## Pro-Glu-Glu

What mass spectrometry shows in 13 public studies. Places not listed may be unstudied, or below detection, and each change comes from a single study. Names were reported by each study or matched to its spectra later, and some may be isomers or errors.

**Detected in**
infected red blood cells (Plasmodium falciparum with Homo sapiens)	11 studies
cultured cells (Plasmodium falciparum)	1 study
infected red blood cells (Plasmodium falciparum)	1 study

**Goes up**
tadalafil analogue compound 16 (10x IC50, 2.5 h) vs DMSO, in magnet-purified Plasmodium falciparum 3D7-infected human red blood cells: 2x (n=3, technical repeats)

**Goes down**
indolmycin vs untreated, 68 h after drug administration (second cycle, 24 hpi), in P. falciparum 3D7-infected human erythrocyte cultures: 1.8x (n=3)
indolmycin vs untreated, 78 h after drug administration (second cycle, 34 hpi), in P. falciparum 3D7-infected human erythrocyte cultures: 6.3x (n=3)
indolmycin vs untreated, 88 h after drug administration (second cycle, 44 hpi), in P. falciparum 3D7-infected human erythrocyte cultures: 10x (n=3)
MLN0128 (10x IC50, 2.5 h) vs untreated, in MACS-purified trophozoite-stage Plasmodium falciparum 3D7-infected human red blood cells: 4x (n=3)
halofuginone (10x IC50, 2.5 h) vs no drug, in purified 3D7 Plasmodium falciparum-infected human red blood cells: 2.5x (n=3)
MMV1081413 (10x IC50, 2.5 h) vs no drug, in purified 3D7 Plasmodium falciparum-infected human red blood cells: 2.1x (n=3)
MMV1578884 (10x IC50, 2.5 h) vs no drug, in purified 3D7 Plasmodium falciparum-infected human red blood cells: 2.3x (n=3)
TCMDC-124553 (10x IC50, 2.5 h) vs no drug, in purified 3D7 Plasmodium falciparum-infected human red blood cells: 2.2x (n=3)
AZD0156 (10x IC50, 2.5 h) vs no drug, in magnetically purified Plasmodium falciparum 3D7-infected red blood cells: 2.9x (n=3)
ZY19489 (10x IC50, 2.5 h) vs no drug, in MACS-purified trophozoite-stage Plasmodium falciparum 3D7 infected red blood cells: 1.6x (n=3)
ZY19489 (10x IC50, 2.5 h) vs no drug, in MACS-purified trophozoite-stage Plasmodium falciparum Dd2 infected red blood cells: 5.3x (n=3)
tadalafil analogue compound 19 (10x IC50, 2.5 h) vs DMSO, in magnet-purified Plasmodium falciparum 3D7-infected human red blood cells: 7.7x (n=3, technical repeats)
tadalafil analogue compound 33 (10x IC50, 2.5 h) vs DMSO, in magnet-purified Plasmodium falciparum 3D7-infected human red blood cells: 2.6x (n=3, technical repeats)
tadalafil analogue compound 35 (10x IC50, 2.5 h) vs DMSO, in magnet-purified Plasmodium falciparum 3D7-infected human red blood cells: 5.9x (n=3, technical repeats)
tadalafil analogue compound 4 (10x IC50, 2.5 h) vs DMSO, in magnet-purified Plasmodium falciparum 3D7-infected human red blood cells: 4.7x (n=3, technical repeats)
8TTE vs DMSO control, in MACS-purified Plasmodium falciparum 3D7 infected human red blood cells at about 24 h post-invasion: 4.9x (n=9)
artemisinin vs DMSO control, in MACS-purified Plasmodium falciparum 3D7 infected human red blood cells at about 24 h post-invasion: 5.8x (n=9)